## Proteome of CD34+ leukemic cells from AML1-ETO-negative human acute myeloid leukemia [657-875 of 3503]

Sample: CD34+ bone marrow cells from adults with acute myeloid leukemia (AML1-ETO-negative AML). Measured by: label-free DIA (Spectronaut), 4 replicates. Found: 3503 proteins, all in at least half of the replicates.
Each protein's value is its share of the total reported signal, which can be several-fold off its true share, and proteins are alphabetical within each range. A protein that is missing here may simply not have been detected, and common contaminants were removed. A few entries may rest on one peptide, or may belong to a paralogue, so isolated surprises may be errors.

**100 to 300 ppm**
ABCB6 [Q9NP58]; ACAA2 [P42765]; ACADVL [P49748]; ACTL6A [O96019]; ADH5 [P11766]; AGA [P20933]; AGPS [O00116]; AIMP1 [Q12904]; AK3 [Q9UIJ7]; ALDH1A1 [P00352]; ALDH6A1 [Q02252].
ARHGAP25 [P42331]; ATAD3A [Q9NVI7]; ATP5ME [P56385]; ATP5MF [P56134]; ATP5MK [Q96IX5]; ATP5PF [P18859]; ATP6V1E1 [P36543]; ATP6V1G1 [O75348]; B2M [P61769]; BDH2 [Q9BUT1]; BIN2 [Q9UBW5].
BTF3 [P20290]; C11orf54 [Q9H0W9]; CACYBP [Q9HB71]; CALU [O43852]; CAP1 [Q01518]; CAPZA2 [P47755]; CCAR1 [Q8IX12]; CD47 [Q08722]; CDV3 [Q9UKY7]; CEP162 [Q5TB80]; CHCHD2 [Q9Y6H1].
CHD4 [Q14839]; CLINT1 [Q14677]; CNPY2 [Q9Y2B0]; COPG1 [Q9Y678]; CORO1B [Q9BR76]; COX5A [P20674]; CPSF7 [Q8N684]; CSDE1 [O75534]; CYB5R1 [Q9UHQ9]; CYC1 [P08574]; CZIB [Q9NWV4].
DARS1 [P14868]; DAZAP1 [Q96EP5]; DCTN2 [Q13561]; DDB1 [Q16531]; DDOST [P39656]; DDX39B [Q13838]; DECR1 [Q16698]; DLD [P09622]; DOCK2 [Q92608]; DTX3L [Q8TDB6]; DTYMK [P23919].
DUSP3 [P51452]; DUT [P33316]; EIF3G [O75821]; EIF5B [O60841]; ENSA [O43768]; ERGIC1 [Q969X5]; ERLIN2 [O94905]; ERP44 [Q9BS26]; FAH [P16930]; FEN1 [P39748]; FH [P07954].
FKBP3 [Q00688]; FKBP4 [Q02790]; FKBP5 [Q13451]; FTL [P02792]; GAR1 [Q9NY12]; GBE1 [Q04446]; GCDH [Q92947]; GCN1 [Q92616]; GCNT4 [Q9P109]; GRHPR [Q9UBQ7]; GRK2 [P25098].
GSS [P48637]; HADH [Q16836]; HDAC1 [Q13547]; HEBP2 [Q9Y5Z4]; HIBADH [P31937]; HK1 [P19367]; HLA-DRB1 [P01911]; HNRNPH3 [P31942]; HSD17B10 [Q99714]; HSD17B12 [Q53GQ0]; HSD17B4 [P51659].
HSPA4 [P34932]; IGF2BP2 [Q9Y6M1]; IQGAP2 [Q13576]; KARS1 [Q15046]; KIF5B [P33176]; LARP1 [Q6PKG0]; LAT2 [Q9GZY6]; LETM1 [O95202]; LRRC47 [Q8N1G4]; LSM8 [O95777]; LUC7L2 [Q9Y383].
MANF [P55145]; MAPKAPK3 [Q16644]; MCM4 [P33991]; MCM6 [Q14566]; ME2 [P23368]; MTA2 [O94776]; NARS1 [O43776]; NDUFA12 [Q9UI09]; NDUFA7 [O95182]; NDUFB10 [O96000]; NDUFB8 [O95169].
NDUFS1 [P28331]; NEDD8 [Q15843]; NOP2 [P46087]; NSFL1C [Q9UNZ2]; NUCB2 [P80303]; NUDC [Q9Y266]; NUP210 [Q8TEM1]; NUP93 [Q8N1F7]; OGDH [Q02218]; OSTF1 [Q92882]; PDCD4 [Q53EL6].
PDCD6IP [Q8WUM4]; PFDN6 [O15212]; PFKP [Q01813]; PGM1 [P36871]; PHF5A [Q7RTV0]; PIN4 [Q9Y237]; PPA2 [Q9H2U2]; PPP1CA [P62136]; PQBP1 [O60828]; PRPF31 [Q8WWY3]; PSAP [P07602].
PSMA7 [O14818]; PSMB4 [P28070]; PSMB8 [P28062]; PSMC1 [P62191]; PSMD4 [P55036]; PSME3 [P61289]; PSPC1 [Q8WXF1]; PTPA [Q15257]; PTPRR [Q15256]; QKI [Q96PU8]; RAB1B [Q9H0U4].
RAC2 [P15153]; RANBP1 [P43487]; RBM8A [Q9Y5S9]; RHOA [P61586]; RHOG [P84095]; RNH1 [P13489]; RPL10 [P27635]; RPL14 [P50914]; RPL18A [Q02543]; RPL24 [P83731]; RPL28 [P46779].
RPS15 [P62841]; RPS20 [P60866]; RPS5 [P46782]; RPS6 [P62753]; RPS6KA3 [P51812]; RRS1 [Q15050]; RTN3 [O95197]; RTRAF [Q9Y224]; SDHA [P31040]; SEC22B [O75396]; SEC31A [O94979].
SELENOF [O60613]; SEPHS1 [P49903]; SEPTIN11 [Q9NVA2]; SEPTIN6 [Q14141]; SEPTIN7 [Q16181]; SERBP1 [Q8NC51]; SERPINB6 [P35237]; SF3B6 [Q9Y3B4]; SIRT5 [Q9NXA8]; SIX5 [Q8N196]; SLC25A20 [O43772].
SLC25A24 [Q6NUK1]; SMARCA5 [O60264]; SMARCE1 [Q969G3]; SMC1A [Q14683]; SMIM24 [O75264]; SNRNP200 [O75643]; SNRNP70 [P08621]; SNRPB/SNRPN [P14678]; SNRPC [P09234]; SNRPD1 [P62314]; SNRPD2 [P62316].
SNX5 [Q9Y5X3]; SOD2 [P04179]; SORD [Q00796]; SRI [P30626]; SRPRB [Q9Y5M8]; SRRM1 [Q8IYB3]; SRSF11 [Q05519]; STAT1 [P42224]; STK10 [O94804]; SUCLA2 [Q9P2R7]; SUMO1 [P63165].
TBCA [O75347]; TCOF1 [Q13428]; TFAM [Q00059]; TMA7 [Q9Y2S6]; TMEM43 [Q9BTV4]; TMX1 [Q9H3N1]; TST [Q16762]; TUBA4A [P68366]; TUBB6 [Q9BUF5]; TXNL1 [O43396]; UBA2 [Q9UBT2].
UBE2V1 [Q13404]; UFC1 [Q9Y3C8]; UGP2 [Q16851]; UGT2B17/UGT2B15 [O75795]; USP14 [P54578]; VCL [P18206]; VPS26A [O75436]; VPS35 [Q96QK1]; YARS1 [P54577]; ZRANB2 [O95218].